**Arabidopsis thaliana Col-0 shoot metabolites under nitrogen deficiency**

Well-watered Col-0 plants were given either 5 mM or 0.5 mM nitrate solution, which limits the nitrogen available for amino acid and protein synthesis. The shoots were analysed by gas chromatography-mass spectrometry of derivatized extracts.

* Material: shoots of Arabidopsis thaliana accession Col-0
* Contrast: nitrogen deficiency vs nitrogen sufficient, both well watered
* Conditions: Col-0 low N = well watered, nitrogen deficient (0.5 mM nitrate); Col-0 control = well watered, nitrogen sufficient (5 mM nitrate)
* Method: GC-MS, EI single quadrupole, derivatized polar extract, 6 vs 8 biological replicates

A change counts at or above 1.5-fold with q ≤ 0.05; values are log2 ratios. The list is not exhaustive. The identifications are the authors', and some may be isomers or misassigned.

Of 100 compounds tested, 35 were higher and 19 lower in “Col-0 low N” than in “Col-0 control”.

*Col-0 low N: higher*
* Raffinose: +2.8, 6/6 agree
* Galactinol: +2.4, 6/6 agree
* Digalactosylglycerol: +2.1, 6/6 agree
* Maleic acid: +2.0, 6/6 agree
* Inositol 1-phosphate: +1.8, 6/6 agree
* Fructose: +1.7, 6/6 agree
* myo-Inositol: +1.6, 6/6 agree
* Fumaric acid: +1.5, 6/6 agree
* Glycerol 3-phosphate: +1.5, 6/6 agree
* Glycerophosphoglycerol: +1.5, 6/6 agree
* Galactose: +1.4, 6/6 agree
* Glucose: +1.4, 6/6 agree
* 2-Oxoglutaric acid: +1.4, 6/6 agree
* Indole-3-acetonitrile: +1.3, 6/6 agree
* Glycerophosphoinositol: +1.2, 6/6 agree
* Erythronic acid: +1.1, 6/6 agree
* Citric acid: +1.1, 6/6 agree
* Mannose: +1.1, 6/6 agree
* Sedoheptulose 7-phosphate: +1.1, 6/6 agree
* Ribulose 5-phosphate: +1.0, 5/6 agree
* trans-Aconitic acid: +1.0, 6/6 agree
* scyllo-Inositol: +1.0, 6/6 agree
* Histidine: +1.0, 6/6 agree
* Succinic acid: +0.9, 6/6 agree
* Malic acid: +0.8, 6/6 agree
* Threonic acid: +0.8, 6/6 agree
* Nicotinic acid: +0.7, 6/6 agree
* Sucrose: +0.7, 6/6 agree
* alpha-Tocopherol: +0.7, 6/6 agree
* Ribonic acid: +0.7, 6/6 agree
* Pentonic acid: +0.7, 6/6 agree
* Phosphoric acid: +0.7, 5/6 agree
* Glyceric acid: +0.7, 6/6 agree
* Gluconic acid: +0.7, 6/6 agree
* Galactonic acid: +0.6, 6/6 agree

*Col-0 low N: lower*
* Agmatine: -3.6, 6/6 agree
* Glycine: -2.7, 6/6 agree
* Asparagine: -2.3, 6/6 agree
* Arginine: -2.2, 6/6 agree
* Homoserine: -2.1, 6/6 agree
* Glutamine: -2.1, 6/6 agree
* Alanine: -1.7, 6/6 agree
* 2-Isopropylmalic acid: -1.6, 6/6 agree
* Putrescine: -1.5, 6/6 agree
* Ferulic acid: -1.1, 6/6 agree
* Threonine: -1.0, 6/6 agree
* Lysine: -1.0, 6/6 agree
* Palmitelaidic acid: -0.9, 5/6 agree
* Aminoadipic acid: -0.8, 6/6 agree
* FA 18:3: -0.8, 6/6 agree
* Oleic acid: -0.7, 5/6 agree
* Pyruvic acid: -0.7, 6/6 agree
* Aspartic acid: -0.6, 6/6 agree
* Caffeic acid: -0.6, 5/5 agree

Many nitrogen-rich compounds fall sharply under nitrogen deficiency. These include the polyamine precursor agmatine and the amino acids glycine, asparagine, arginine and glutamine. Carbon-rich compounds rise instead: the raffinose-family sugars raffinose and galactinol, hexoses, and tricarboxylic acid cycle intermediates such as fumarate, citrate and 2-oxoglutarate. This fits a shift towards carbon storage when nitrogen is short.